# Felis catus CAP1 (Adenylyl cyclase-associated protein)

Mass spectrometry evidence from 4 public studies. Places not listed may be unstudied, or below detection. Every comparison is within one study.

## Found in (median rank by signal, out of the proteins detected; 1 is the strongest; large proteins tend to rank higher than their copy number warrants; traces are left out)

brain — no. 130 of 1300 (1 study)
renal cortex — no. 200 of 2600 (1 study)
oocytes — no. 250 of 3200 (1 study)
renal medulla — no. 250 of 2400 (1 study)
blood serum — no. 930 of 1600 (1 study)